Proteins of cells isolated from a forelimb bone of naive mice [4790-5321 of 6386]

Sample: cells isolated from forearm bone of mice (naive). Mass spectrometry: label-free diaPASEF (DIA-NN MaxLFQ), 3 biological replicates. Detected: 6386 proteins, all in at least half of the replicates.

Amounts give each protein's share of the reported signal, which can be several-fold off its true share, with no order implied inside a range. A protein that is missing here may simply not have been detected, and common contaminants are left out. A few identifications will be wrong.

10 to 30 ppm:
Abca3; Abcb8; Abcc1; Abcc4; Abhd10; Abi3bp; Ablim1; Actr8; Acyp2; Aif1; Ak4; Aldob; Alkbh6; Ankrd22; Ankrd49; Anln; Aoc3; Arap3; Arhgap23; Arhgap26; Arl14ep; Ascc3; Atad5; Ate1; Atg2b.
Atp11b; Atp2c1; Atpaf1; Avl9; Azi2; Bace1; Bag5; Bcas3; Bcl2; Bcl2l11; Bcorl1; Bet1; Birc5; Blnk; Bmerb1; Bmp2k; Brcc3; Brd1; Brd8; Btd; Btnl10; C2cd3; Cactin; Cadm1; Camkk2.
Cant1; Ccdc134; Ccdc88a; Ccdc88c; Cd300lf; Cd79a; Cdc123; Cdh13; Cdk5; Cebpa; Cebpb; Cecr2; Cenpa; Cfap65; Chaf1b; Chd1; Chd8; Chga; Chit1; Chst12; Cib1; Clec4a; Clpb; Clptm1; Clptm1l.
Cmbl; Cmip; Cnot10; Cntrl; Coa7; Cog3; Cog4; Col15a1; Commd1; Commd5; Commd6; Cops7b; Coq4; Coq8b; Cox17; Cox20; Crtap; Ctla2a; Ctnnb1; Cwf19l2; Cyld; Cyp4b1; Dapp1; Daxx; Dcaf1.
Dennd1a; Dennd1b; Dennd4c; Derl1; Dhx57; Dhx8; Dicer1; Dimt1; Dip2b; Dis3l; Dmac2l; Dna2; Dnaaf5; Dnaja4; Donson; Dph2; Dpp8; Dusp23; Dusp3; Dynlt1; Dzip1; Echdc1; Eed; Eif2ak3; Eif2b3.
Eif2b4; Eif2d; Elac2; Ell; Enpp1; Enpp5; Entpd5; Ep300; Ep400; Epb41l3; Ergic3; Eri1; Eri3; Erlec1; Erlin1; Esco2; Exosc1; Exosc2; Ezh2; Fads2; Fam177a1; Fam221a; Fam234a; Fam98a; Fam98c.
Fbxo7; Fibp; Frmd4a; Fut8; Galnt10; Gatc; Gcfc2; Gdap2; Gde1; Gdpd2; Gemin2; Gga2; Gga3; Ggct; Gimap1; Gimap9; Git1; Gmeb2; Gpatch11; Gps2; Gstt2; Gtf2e1; Gtf3c3; Gtf3c5; Haao.
Hacd3; Haus3; Haus6; Hdac3; Heatr5a; Hemk2; Hmmr; Hpgds; Hpse; Icoslg; Ifit3; Ifngr1; Igfals; Igsf6; Il1rn; Imp4; Inhba; Inip; Insr; Ints6l; Ints7; Irf9; Irgq; Kbtbd11; Kdm2a.
Khdc4; Kif20a; Kif20b; Kifbp; Klf13; Klf3; Kmt5c; Kng1; Knstrn; Krr1; Lamb1; Lamb2; Lclat1; Lilrb4a; Limk2; Lmf2; Lonp2; Lpcat3; Lsg1; Ltn1; Ly6d; Ly6e; Ly9; Maea; Man2c1.
Map2k2; Map3k20; Map4k5; Map7d2; Mark3; Mast3; Mcl1; Mcm3ap; Mdp1; Meak7; Med14; Med17; Med24; Med28; Med30; Med9; Mef2d; Mettl13; Mgl2; Minpp1; Mios; Mknk1; Mkrn2; Mlkl; Mllt10.
Mmtag2; Mocs1; Morf4l2; Mov10; Mpi; Mrpl3; Mrpl40; Mrpl45; Mrpl54; Mrps2; Mrps25; Mrps26; Mrps9; Msl1; Mst1; Msto1; Mta1; Mta3; Mtch1; Mthfs; Mtmr6; Mtmr9; Mtss1; Myo16; Myo1d.
Myof; N4bp2; Naa20; Naprt; Natd1; Ncdn; Ncoa2; Ncoa3; Ncoa6; Ndufaf1; Ndufaf2; Ndufaf3; Ndufaf7; Nelfa; Neo1; Nf1; Nfatc2ip; Nfkb2; Ngdn; Nid1; Nid2; Nkiras2; Nlrp14; Nol6; Nop9.
Notch2; Nsd2; Nsmce3; Nsun5; Nt5dc2; Nt5e; Nubpl; Nudt16l1; Nudt2; Nup35; Nup37; Orc1; Orc2; Osbpl2; Otub2; Otud6b; P3h1; Pak1; Pan2; Parp9; Pcdhga5; Pdzk1ip1; Pfn2; Phc2; Phf10.
Phkb; Phrf1; Phykpl; Pikfyve; Pitpnm1; Pla2g7; Plk1; Plod2; Plxdc2; Pnp2; Pnpla7; Pofut2; Polr3f; Pomp; Pon3; Pop4; Ppfia1; Ppfia2; Ppif; Ppil3; Ppp2r5e; Ppp3cb; Ppp4r3b; Prcc; Prelid1.
Prkar2a; Prrc2a; Psen1; Ptdss2; Ptgis; Ptpn21; Ptprg; Ptrhd1; Pttg1ip; Pus7; Pwp2; Pxk; Q8K039 (Uncharacterized protein KIAA1143 homolog); Q8VE95 (UPF0598 protein C8orf82 homolog); Q9CRW3 (UPF0538 protein C2orf76 homolog); Qtrt1; R3hcc1l; Rab22a; Rabgap1l; Rars2; Rasa1; Rasa4; Rbl1; Rbm12b2/Rbm12b1; Rdh11.
Rel; Retreg2; Rftn1; Rin1; Rnf167; Rngtt; Robo1; Rras; Rrp36; Rrp9; Runx2; Sars2; Scaf4; Sde2; Sdf2; Sdhaf2; Serpinb6b; Setd7; Setdb1; Sgk3; Sh2d3c; Sipa1l1; Sirt7; Sla; Slamf1.
Slc25a21; Slc27a1; Slc35e1; Slc37a2; Slc38a1; Slx9; Smc6; Smg5; Smyd5; Snip1; Sntb1; Snx30; Soat1; Spen; Spg21; Sphk2; Spin1; Sppl2b; Sqstm1; Srbd1; Srcap; Srek1; Srp9; Srpk1; Srpk2.
St3gal5; Stambpl1; Stard10; Stard8; Stat2; Stau1; Steap4; Stk38l; Stn1; Stx17; Sugp1; Sytl2; Taf12; Taf5; Taf6; Taf7; Tasor; Tbc1d22a; Tbc1d9b; Tbce; Tbl3; Terf2ip; Tesk2; Timm17b; Timm21.
Timp2; Timp3; Tktl2; Tle3; Tm9sf1; Tmcc1; Tmed1; Tmem11; Tmem263; Tmem38a; Tmf1; Tmub2; Tnfaip2; Tom1l1; Trabd; Traf7; Traip; Trappc1; Trappc11; Triap1; Trim10; Trim12c; Trim13; Trim16; Trim58.
Trip4; Trmt61a; Tsen34; Tspan33; Ttc9; Ttpal; Tubal3; Tusc1; Txlng; Ube2g1; Ube2q1; Ube2t; Ube2v2; Ubl3; Uck2; Uckl1; Uimc1; Unk; Upf3b; Uqcc2; Usp16; Usp3; Utp18; Utp20; Vamp4.
Vps13a; Vps13b; Vps13d; Vps26c; Vps45; Vps52; Vrk2; Wac; Washc5; Wasl; Wdr44; Wdr76; Wtap; Wwp1; Wwp2; Yars2; Ybx1; Yipf3; Ythdc2; Ythdf2; Ythdf3; Zap70; Zc3h14; Zc3h7b; Zdhhc5.
Zeb2; Zmynd11; Znf143; Znf622; Znf800; Znf830; Zswim8.